# vit-2 Vitellogenin-2, Caenorhabditis elegans

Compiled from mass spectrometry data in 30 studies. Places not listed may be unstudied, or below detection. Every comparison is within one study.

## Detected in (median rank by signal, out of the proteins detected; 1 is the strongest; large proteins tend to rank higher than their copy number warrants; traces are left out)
  whole animal | no. 2 of 3300 (4 studies, 2 to 89)
  whole organism | no. 3 of 3800 (7 studies, 2 to 19)
  embryo | no. 3 of 1900 (1 study)
  whole body | no. 6 of 4700 (9 studies, middle half 3 to 15)
  germline | no. 3 of 720 (1 study)
  intestine | no. 6 of 2100 (1 study)
  whole worm | no. 5 of 1400 (1 study)
  gonad | no. 11 of 2500 (1 study)
  young adult | no. 28 of 3000 (4 studies, 2 to 180)
  adult worm | no. 94 of 2100 (1 study)
  L4 larva | no. 1900 of 6000 (1 study)

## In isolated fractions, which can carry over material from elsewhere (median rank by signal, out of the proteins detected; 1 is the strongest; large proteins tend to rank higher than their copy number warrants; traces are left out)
  whole-animal lysate, soluble fraction | no. 1 of 4000 (1 study)
  whole-animal lysate, insoluble fraction | no. 2 of 2700 (1 study)
  whole animal, insoluble fraction | no. 4 of 3900 (1 study)
  L4 larva, mitochondria | no. 1700 of 5900 (1 study)

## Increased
  single whole adult Caenorhabditis elegans worms | adult day 10 vs adult day 1 | 14-fold (n=10)
  single whole adult Caenorhabditis elegans worms | adult day 5 vs adult day 1 | 15-fold (n=11)
  insoluble protein aggregates from Caenorhabditis elegans | day 6 vs day 0, wild type | 1.6-fold (n=3)
  whole adult C. elegans worms | day 5 vs day 1 of adulthood, wild type | 2.5-fold (n=4)
  whole adult C. elegans worms | day 15 vs day 1 of adulthood, wild type | 3-fold (n=4)
  whole adult Caenorhabditis elegans worms fed E. coli HT115 | adult day 12 vs adult day 2, both control RNAi | 7-fold (n=5)

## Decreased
  single whole aged Caenorhabditis elegans worms | mobility class C vs mobility class A | 3.1-fold (n=10)
  single whole aged Caenorhabditis elegans worms | mobility class C vs mobility class B | 2.9-fold (n=10)
  whole adult Caenorhabditis elegans worms fed E. coli HT115 | tif-1A RNAi vs control RNAi at adult day 12 | 2.3-fold (n=5)
  whole adult wild-type Caenorhabditis elegans worms | 15 °C vs 20 °C, both vehicle control (HCl) | 2-fold (n=4)
  whole day-5 adult Caenorhabditis elegans (smg-1 background strain PD8120) grown at 25°C | D76N β2-microglobulin expression vs control strain | 1.8-fold (n=3)

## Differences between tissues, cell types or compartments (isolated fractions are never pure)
  Caenorhabditis elegans | gonad vs intestine, single-worm tissue | 1.8-fold lower (n=6)
  Caenorhabditis elegans | gonad vs intestine, tissue pooled from five worms | 2.2-fold lower (n=4)

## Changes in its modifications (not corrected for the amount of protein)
  K1047 ubiquitination (diGly remnant on lysine) (P05690): whole day-5 adult Caenorhabditis elegans worms | rpn-6 RNAi vs empty-vector RNAi | 1.6-fold lower (n=3)